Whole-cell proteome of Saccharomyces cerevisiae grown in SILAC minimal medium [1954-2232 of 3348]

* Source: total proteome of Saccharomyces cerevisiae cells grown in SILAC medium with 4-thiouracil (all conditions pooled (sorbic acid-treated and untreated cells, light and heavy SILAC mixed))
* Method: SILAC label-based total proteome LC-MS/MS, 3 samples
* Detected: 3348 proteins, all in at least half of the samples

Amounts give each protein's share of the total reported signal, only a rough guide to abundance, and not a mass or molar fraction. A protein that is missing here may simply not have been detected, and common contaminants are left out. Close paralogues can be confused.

1954. MVP1 – Sorting nexin MVP1  10 ppm
1955. YMR31 – Alpha-ketoglutarate dehydrogenase subunit 4, mitochondrial  10 ppm
1956. ERP4 – Protein ERP4  10 ppm
1957. ATM1 – Iron-sulfur clusters transporter ATM1, mitochondrial  10 ppm
1958. HAT1 – Histone acetyltransferase type B catalytic subunit  10 ppm
1959. MAD1 – Spindle assembly checkpoint component MAD1  10 ppm
1960. ECT1 – Ethanolamine-phosphate cytidylyltransferase  10 ppm
1961. TCD2 – tRNA threonylcarbamoyladenosine dehydratase 2  10 ppm
1962. GPI11 – Glycosylphosphatidylinositol anchor biosynthesis protein 11  10 ppm
1963. OM14 – Mitochondrial outer membrane protein OM14  10 ppm
1964. YPD1 – Phosphorelay intermediate protein YPD1  10 ppm
1965. NOP53 – Ribosome biogenesis protein NOP53  10 ppm
1966. SGT1 – Protein SGT1  10 ppm
1967. MKC7 – Aspartic proteinase MKC7  10 ppm
1968. ILM1 – Protein ILM1  10 ppm
1969. NUS1 – Dehydrodolichyl diphosphate synthase complex subunit NUS1  10 ppm
1970. DCW1 – Mannan endo-1,6-alpha-mannosidase DCW1  10 ppm
1971. HPM1 – Histidine protein methyltransferase 1  10 ppm
1972. HDA2 – HDA1 complex subunit 2  10 ppm
1973. COG6 – Conserved oligomeric Golgi complex subunit 6  10 ppm
1974. PBY1 – Probable tubulin--tyrosine ligase PBY1  10 ppm
1975. PTK2 – Serine/threonine-protein kinase PTK2/STK2  10 ppm
1976. DDI1 – DNA damage-inducible protein 1  10 ppm
1977. CDC34 – Ubiquitin-conjugating enzyme E2-34 kDa  10 ppm
1978. RRP8 – 25S rRNA (adenine(645)-N(1))-methyltransferase  10 ppm
1979. NSG1 – Protein NSG1  9.9 ppm
1980. UTH1 – Probable secreted beta-glucosidase UTH1  9.9 ppm
1981. HOS3 – Histone deacetylase HOS3  9.9 ppm
1982. OSM1 – Fumarate reductase 2  9.9 ppm
1983. YVC1 – Calcium channel YVC1  9.9 ppm
1984. DIG1 – Down-regulator of invasive growth 1  9.9 ppm
1985. TOR2 – Serine/threonine-protein kinase TOR2  9.9 ppm
1986. TAF9 – SAGA complex/transcription factor TFIID complex subunit TAF9  9.8 ppm
1987. ARP7 – Actin-related protein 7  9.8 ppm
1988. BNI5 – Bud neck protein 5  9.8 ppm
1989. SIM1 – Probable secreted beta-glucosidase SIM1  9.8 ppm
1990. NOP10 – H/ACA ribonucleoprotein complex subunit NOP10  9.8 ppm
1991. SCW10 – Probable family 17 glucosidase SCW10  9.7 ppm
1992. VNX1 – Low affinity vacuolar monovalent cation/H(+) antiporter  9.7 ppm
1993. BET4 – Geranylgeranyl transferase type-2 subunit alpha  9.6 ppm
1994. TY1B-PR3 – Transposon Ty1-PR3 Gag-Pol polyprotein  9.6 ppm
1995. YBP2 – YAP1-binding protein 2  9.6 ppm
1996. ALG6 – Dolichyl pyrophosphate Man9GlcNAc2 alpha-1,3-glucosyltransferase  9.6 ppm
1997. CHS2 – Chitin synthase 2  9.6 ppm
1998. PSD1 – Phosphatidylserine decarboxylase proenzyme 1, mitochondrial  9.6 ppm
1999. RRP17 – Ribosomal RNA-processing protein 17  9.5 ppm
2000. HBN1 – Putative nitroreductase HBN1  9.5 ppm
2001. MRP1 – Small ribosomal subunit protein mS43  9.5 ppm
2002. SED5 – Integral membrane protein SED5  9.5 ppm
2003. DSD1 – D-serine dehydratase  9.5 ppm
2004. TUB4 – Tubulin gamma chain  9.5 ppm
2005. PNS1 – Protein PNS1  9.5 ppm
2006. POS5 – NADH kinase POS5, mitochondrial  9.4 ppm
2007. YBL055C – Deoxyribonuclease Tat-D  9.4 ppm
2008. APN1 – Apurinic-apyrimidinic endonuclease 1  9.3 ppm
2009. BCK1 – Serine/threonine-protein kinase BCK1/SLK1/SSP31  9.3 ppm
2010. YML6 – Large ribosomal subunit protein uL4m  9.3 ppm
2011. ROM2 – RHO1 GDP-GTP exchange protein 2  9.3 ppm
2012. NGL2 – RNA exonuclease NGL2  9.3 ppm
2013. GPA1 – Guanine nucleotide-binding protein alpha-1 subunit  9.2 ppm
2014. YCR090C – UPF0587 protein YCR090C  9.2 ppm
2015. EFR3 – Protein EFR3  9.2 ppm
2016. YIP4 – Protein YIP4  9.2 ppm
2017. RSM24 – Small ribosomal subunit protein mS35  9.2 ppm
2018. DTD1 – D-aminoacyl-tRNA deacylase  9.2 ppm
2019. TIM9 – Mitochondrial import inner membrane translocase subunit TIM9  9.2 ppm
2020. VPS75 – Vacuolar protein sorting-associated protein 75  9.2 ppm
2021. YPT32 – GTP-binding protein YPT32/YPT11  9.1 ppm
2022. IMH1 – Golgin IMH1  9.1 ppm
2023. IRC24 – Benzil reductase ((S)-benzoin forming) IRC24  9.1 ppm
2024. EHD3 – Small ribosomal subunit protein mS47  9.1 ppm
2025. INM1 – Inositol monophosphatase 1  9.1 ppm
2026. GIR2 – Protein GIR2  9.1 ppm
2027. SMF3 – Iron transporter SMF3  9.1 ppm
2028. NPC2 – Phosphatidylglycerol/phosphatidylinositol transfer protein  9 ppm
2029. PTH2 – Peptidyl-tRNA hydrolase 2  9 ppm
2030. DFG5 – Mannan endo-1,6-alpha-mannosidase DFG5  9 ppm
2031. BUD4 – Bud site selection protein 4  9 ppm
2032. VPS5 – Vacuolar protein sorting-associated protein 5  9 ppm
2033. YOR131C – Uncharacterized hydrolase YOR131C  9 ppm
2034. SSK2 – MAP kinase kinase kinase SSK2  9 ppm
2035. RPL36A – Large ribosomal subunit protein eL36A  9 ppm
2036. SFK1 – Protein SFK1  9 ppm
2037. UTP30 – Ribosome biogenesis protein UTP30  8.9 ppm
2038. SKI6 – Exosome complex component SKI6  8.9 ppm
2039. UTP6 – U3 small nucleolar RNA-associated protein 6  8.9 ppm
2040. YOR238W – Uncharacterized protein YOR238W  8.9 ppm
2041. MRPS8 – Small ribosomal subunit protein uS8m  8.9 ppm
2042. BIM1 – Protein BIM1  8.8 ppm
2043. YOS9 – Protein OS-9 homolog  8.8 ppm
2044. MSC2 – Probable zinc transporter MSC2  8.8 ppm
2045. FLC3 – Putative flavin carrier protein 3  8.8 ppm
2046. SVP26 – Protein SVP26  8.8 ppm
2047. TRM10 – tRNA (guanine(9)-N1)-methyltransferase  8.8 ppm
2048. RPC17 – DNA-directed RNA polymerase III subunit RPC9  8.8 ppm
2049. NSG2 – Protein NSG2  8.8 ppm
2050. RMD9 – RNA-binding protein RMD9, mitochondrial  8.8 ppm
2051. APQ12 – Nuclear membrane organization protein APQ12  8.7 ppm
2052. PUF3 – mRNA-binding protein PUF3  8.7 ppm
2053. PUF4 – Pumilio homology domain family member 4  8.7 ppm
2054. CST26 – 2-acyl-1-lysophosphatidylinositol acyltransferase  8.7 ppm
2055. EXO84 – Exocyst complex component EXO84  8.7 ppm
2056. HDA1 – Histone deacetylase HDA1  8.7 ppm
2057. YDC1 – Alkaline ceramidase YDC1  8.7 ppm
2058. OCH1 – Initiation-specific alpha-1,6-mannosyltransferase  8.7 ppm
2059. TIM54 – Mitochondrial import inner membrane translocase subunit TIM54  8.6 ppm
2060. SPO14 – Phospholipase D1  8.6 ppm
2061. TAH11 – Cell division cycle protein CDT1  8.6 ppm
2062. TVP23 – Golgi apparatus membrane protein TVP23  8.6 ppm
2063. RTF1 – RNA polymerase-associated protein RTF1  8.6 ppm
2064. RNA14 – mRNA 3'-end-processing protein RNA14  8.6 ppm
2065. NUP100 – Nucleoporin NUP100/NSP100  8.6 ppm
2066. VPH2 – Vacuolar ATPase assembly integral membrane protein VPH2  8.6 ppm
2067. COQ11 – MIOREX complex component 2  8.5 ppm
2068. MSB1 – Morphogenesis-related protein MSB1  8.5 ppm
2069. AIM41 – Altered inheritance of mitochondria protein 41, mitochondrial  8.5 ppm
2070. QCR6 – Cytochrome b-c1 complex subunit 6, mitochondrial  8.5 ppm
2071. MRP13 – Small ribosomal subunit protein mS27  8.5 ppm
2072. RNH70 – RNA exonuclease 1  8.5 ppm
2073. TIM17 – Mitochondrial import inner membrane translocase subunit TIM17  8.4 ppm
2074. HRB1 – Serine/arginine (SR)-type shuttling mRNA binding protein HRB1  8.4 ppm
2075. QCR8 – Cytochrome b-c1 complex subunit 8, mitochondrial  8.4 ppm
2076. DGK1 – CTP-dependent diacylglycerol kinase 1  8.4 ppm
2077. TFC4 – Transcription factor tau 131 kDa subunit  8.4 ppm
2078. NST1 – Stress response protein NST1  8.4 ppm
2079. MOB1 – DBF2 kinase activator protein MOB1  8.4 ppm
2080. DAP1 – Damage response protein 1  8.4 ppm
2081. NHA1 – Na(+)/H(+) antiporter  8.4 ppm
2082. IDS2 – IME2-dependent-signaling protein  8.4 ppm
2083. SUA7 – Transcription initiation factor IIB  8.4 ppm
2084. PBP4 – Protein PBP4  8.4 ppm
2085. CMS1 – Protein CMS1  8.3 ppm
2086. VPS45 – Vacuolar protein sorting-associated protein 45  8.3 ppm
2087. SCH9 – Serine/threonine-protein kinase SCH9  8.3 ppm
2088. MRPS18 – Small ribosomal subunit protein uS11m  8.3 ppm
2089. RPC11 – DNA-directed RNA polymerase III subunit RPC10  8.3 ppm
2090. NMD2 – Nonsense-mediated mRNA decay protein 2  8.3 ppm
2091. SEM1 – 26S proteasome complex subunit SEM1  8.3 ppm
2092. BOI1 – BEM1-interacting protein 1  8.3 ppm
2093. CSG2 – Mannosyl phosphorylinositol ceramide synthase regulatory protein CSG2  8.3 ppm
2094. YMC2 – Carrier protein YMC2, mitochondrial  8.2 ppm
2095. SMD2 – Small nuclear ribonucleoprotein Sm D2  8.2 ppm
2096. AFG1 – Protein AFG1  8.2 ppm
2097. PCC1 – EKC/KEOPS complex subunit PCC1  8.2 ppm
2098. GCD10 – tRNA (adenine(58)-N(1))-methyltransferase non-catalytic subunit TRM6  8.2 ppm
2099. PUN1 – Protein PUN1  8.2 ppm
2100. MRPS35 – Small ribosomal subunit protein mS45  8.2 ppm
2101. PEX19 – Peroxisomal membrane protein import receptor PEX19  8.2 ppm
2102. RFT1 – Man(5)GlcNAc(2)-PP-dolichol translocation protein RFT1  8.2 ppm
2103. ATP6 – ATP synthase subunit a  8.2 ppm
2104. FLC1 – Flavin carrier protein 1  8.2 ppm
2105. ADI1 – Acireductone dioxygenase  8.2 ppm
2106. PHO81 – Phosphate system positive regulatory protein PHO81  8.2 ppm
2107. YMR310C – Putative methyltransferase YMR310C  8.2 ppm
2108. NAT3 – N-terminal acetyltransferase B complex catalytic subunit NAT3  8.2 ppm
2109. MCM1 – Pheromone receptor transcription factor  8.1 ppm
2110. ENT5 – Epsin-5  8.1 ppm
2111. TIM21 – Mitochondrial import inner membrane translocase subunit TIM21  8.1 ppm
2112. EPS1 – ER-retained PMA1-suppressing protein 1  8.1 ppm
2113. AIM7 – Protein AIM7  8.1 ppm
2114. COX13 – Cytochrome c oxidase subunit 13, mitochondrial  8.1 ppm
2115. HIP1 – Histidine permease  8.1 ppm
2116. EPT1 – Choline/ethanolaminephosphotransferase 1  8.1 ppm
2117. AGE2 – ADP-ribosylation factor GTPase-activating protein effector protein 2  8.1 ppm
2118. PAM1 – Protein PAM1  8 ppm
2119. YLR225C – Uncharacterized SVF1-like protein YLR225C  8 ppm
2120. RGD2 – Rho-GTPase-activating protein RGD2  8 ppm
2121. RAX1 – Bud site selection protein RAX1  8 ppm
2122. STE18 – Guanine nucleotide-binding protein subunit gamma  8 ppm
2123. KCS1 – Inositol hexakisphosphate kinase 1  8 ppm
2124. RPS26B – Small ribosomal subunit protein eS26B  8 ppm
2125. ZTA1 – Probable quinone oxidoreductase  8 ppm
2126. DCP1 – mRNA-decapping enzyme subunit 1  8 ppm
2127. YGK1 – 5'-deoxynucleotidase YGK1  8 ppm
2128. IOC3 – ISWI one complex protein 3  7.9 ppm
2129. BNA4 – Kynurenine 3-monooxygenase  7.9 ppm
2130. ACF2 – Glucan endo-1,3-beta-D-glucosidase 2  7.9 ppm
2131. HUB1 – Ubiquitin-like modifier HUB1  7.9 ppm
2132. VPS35 – Vacuolar protein sorting-associated protein 35  7.9 ppm
2133. VHT1 – Vitamin H transporter  7.8 ppm
2134. SMC4 – Structural maintenance of chromosomes protein 4  7.8 ppm
2135. CDC31 – Cell division control protein 31  7.8 ppm
2136. UBP10 – Ubiquitin carboxyl-terminal hydrolase 10  7.8 ppm
2137. RSA3 – Ribosome assembly protein 3  7.8 ppm
2138. MAS1 – Mitochondrial-processing peptidase subunit beta  7.8 ppm
2139. YPR010C-A – UPF0495 protein YPR010C-A  7.7 ppm
2140. RRP42 – Exosome complex component RRP42  7.7 ppm
2141. RPC34 – DNA-directed RNA polymerase III subunit RPC6  7.7 ppm
2142. RUP1 – UBA domain-containing protein RUP1  7.7 ppm
2143. YBR126W-A – Uncharacterized protein YBR126W-A  7.7 ppm
2144. HPR1 – THO complex subunit HPR1  7.7 ppm
2145. RTT102 – Regulator of Ty1 transposition protein 102  7.7 ppm
2146. MTR10 – mRNA transport regulator MTR10  7.6 ppm
2147. PIN4 – RNA-binding protein PIN4  7.6 ppm
2148. STU2 – Protein STU2  7.6 ppm
2149. BOL2 – BolA-like protein 2  7.6 ppm
2150. MRPL35 – Large ribosomal subunit protein mL38  7.6 ppm
2151. VPS64 – Vacuolar protein sorting-associated protein 64  7.6 ppm
2152. AVT3 – Vacuolar amino acid transporter 3  7.5 ppm
2153. BUD14 – Bud site selection protein 14  7.5 ppm
2154. BET3 – Trafficking protein particle complex subunit BET3  7.5 ppm
2155. HSE1 – Class E vacuolar protein-sorting machinery protein HSE1  7.5 ppm
2156. ULS1 – ATP-dependent helicase ULS1  7.5 ppm, found in 2 of 3
2157. KSP1 – Serine/threonine-protein kinase KSP1  7.5 ppm
2158. ALG8 – Dolichyl pyrophosphate Glc1Man9GlcNAc2 alpha-1,3-glucosyltransferase  7.5 ppm
2159. VMA16 – V-type proton ATPase subunit c''  7.5 ppm
2160. YPR089W – Dilute domain-containing protein YPR089W  7.4 ppm
2161. MRPL3 – Large ribosomal subunit protein mL44  7.4 ppm
2162. QCR10 – Cytochrome b-c1 complex subunit 10, mitochondrial  7.4 ppm
2163. KEI1 – Inositol phosphorylceramide synthase regulatory subunit KEI1  7.4 ppm
2164. VRP1 – Verprolin  7.4 ppm
2165. HLJ1 – Protein HLJ1  7.4 ppm
2166. DID4 – DOA4-independent degradation protein 4  7.4 ppm
2167. RTT106 – Histone chaperone RTT106  7.4 ppm
2168. RSC2 – Chromatin structure-remodeling complex subunit RSC2  7.4 ppm
2169. REI1 – Cytoplasmic 60S subunit biogenesis factor REI1  7.3 ppm
2170. YER010C – 4-hydroxy-4-methyl-2-oxoglutarate aldolase  7.3 ppm
2171. RAD50 – DNA repair protein RAD50  7.3 ppm
2172. BAP3 – Valine amino-acid permease  7.3 ppm
2173. YOS1 – Protein transport protein YOS1  7.3 ppm
2174. BUD23 – 18S rRNA (guanine(1575)-N(7))-methyltransferase  7.2 ppm
2175. HIF1 – HAT1-interacting factor 1  7.2 ppm
2176. SRC1 – Inner nuclear membrane protein SRC1  7.2 ppm
2177. FUN14 – Protein FUN14  7.2 ppm
2178. YER152C – Uncharacterized protein YER152C  7.2 ppm
2179. SHE4 – SWI5-dependent HO expression protein 4  7.2 ppm
2180. AIM2 – Protein AIM2  7.2 ppm
2181. AVT1 – Vacuolar amino acid transporter 1  7.2 ppm
2182. NOP16 – Nucleolar protein 16  7.2 ppm
2183. SEA4 – SEH-associated protein 4  7.2 ppm
2184. EXG2 – Glucan 1,3-beta-glucosidase 2  7.1 ppm
2185. TIP20 – Protein transport protein TIP20  7.1 ppm
2186. RSM25 – Small ribosomal subunit protein mS23  7.1 ppm
2187. MGR1 – Mitochondrial inner membrane i-AAA protease supercomplex subunit MGR1  7.1 ppm
2188. PTC1 – Protein phosphatase 2C homolog 1  7.1 ppm
2189. MDE1 – Methylthioribulose-1-phosphate dehydratase  7 ppm
2190. FSH2 – Family of serine hydrolases 2  7 ppm
2191. KIN28 – Serine/threonine-protein kinase KIN28  7 ppm, found in 2 of 3
2192. KTI12 – Protein KTI12  7 ppm
2193. SFH1 – Chromatin structure-remodeling complex subunit SFH1  7 ppm
2194. LCP5 – U3 small nucleolar ribonucleoprotein protein LCP5  7 ppm
2195. RPC37 – DNA-directed RNA polymerase III subunit RPC5  7 ppm
2196. YUH1 – Ubiquitin carboxyl-terminal hydrolase YUH1  7 ppm
2197. ZNG1 – Zinc-regulated GTPase metalloprotein activator 1  7 ppm
2198. EFG1 – rRNA-processing protein EFG1  7 ppm
2199. TFG2 – Transcription initiation factor IIF subunit beta  7 ppm
2200. SYH1 – SMY2 homolog 2  6.9 ppm
2201. BEM4 – GTPase-GDP dissociation stimulator BEM4  6.9 ppm
2202. MIX17 – Mitochondrial intermembrane space cysteine motif-containing protein MIX17  6.9 ppm
2203. AAT1 – Aspartate aminotransferase, mitochondrial  6.9 ppm
2204. TRM44 – tRNA (uracil-O(2)-)-methyltransferase  6.9 ppm
2205. PBA1 – Proteasome chaperone 1  6.9 ppm
2206. RRP43 – Exosome complex component RRP43  6.9 ppm
2207. YMR209C – Uncharacterized protein YMR209C  6.9 ppm
2208. FAB1 – 1-phosphatidylinositol 3-phosphate 5-kinase FAB1  6.9 ppm
2209. TRS120 – Trafficking protein particle complex II-specific subunit 120  6.9 ppm
2210. EFM4 – Protein-lysine N-methyltransferase EFM4  6.9 ppm
2211. WAR1 – Weak acid resistance protein 1  6.9 ppm
2212. KIC1 – Serine/threonine-protein kinase KIC1  6.9 ppm
2213. TPK2 – cAMP-dependent protein kinase type 2  6.9 ppm
2214. ARF3 – ADP-ribosylation factor 3  6.8 ppm
2215. MTR3 – Exosome complex component MTR3  6.8 ppm
2216. GPI14 – GPI mannosyltransferase 1  6.8 ppm
2217. TFB3 – RNA polymerase II transcription factor B subunit 3  6.8 ppm, found in 2 of 3
2218. BI4 – Intron-encoded RNA maturase bI4  6.8 ppm
2219. TAF1 – Transcription initiation factor TFIID subunit 1  6.8 ppm
2220. SWA2 – Auxilin-like clathrin uncoating factor SWA2  6.8 ppm
2221. PNG1 – Peptide-N(4)-(N-acetyl-beta-glucosaminyl)asparagine amidase  6.8 ppm
2222. IAH1 – Isoamyl acetate-hydrolyzing esterase  6.8 ppm
2223. SIS2 – Phosphopantothenoylcysteine decarboxylase subunit SIS2  6.8 ppm
2224. GNT1 – Glucose N-acetyltransferase 1  6.7 ppm
2225. MAD2 – Mitotic spindle checkpoint component MAD2  6.7 ppm
2226. TAF10 – SAGA complex/transcription factor TFIID complex subunit TAF10  6.7 ppm
2227. POP1 – Ribonucleases P/MRP protein subunit POP1  6.7 ppm
2228. COA1 – Cytochrome c oxidase assembly factor 1  6.7 ppm
2229. YHR112C – Uncharacterized trans-sulfuration enzyme YHR112C  6.7 ppm
2230. SIN4 – Mediator of RNA polymerase II transcription subunit 16  6.7 ppm
2231. AST1 – Protein AST1  6.7 ppm
2232. YHR122W – MIP18 family protein YHR122W  6.7 ppm